**TGGT1_311030 – HEAT repeat-containing protein 1 in Toxoplasma gondii [S7W237]**

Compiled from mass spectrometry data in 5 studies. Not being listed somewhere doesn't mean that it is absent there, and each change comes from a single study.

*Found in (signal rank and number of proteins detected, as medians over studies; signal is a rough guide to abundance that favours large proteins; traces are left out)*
tachyzoites [no. 690 of 4400 (3 studies, 450 to 1100)]
cultured cells [no. 890 of 2600 (1 study)]

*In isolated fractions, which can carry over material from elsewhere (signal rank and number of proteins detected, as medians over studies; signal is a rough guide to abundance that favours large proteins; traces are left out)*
tachyzoites, cytoskeleton [no. 280 of 980 (1 study)]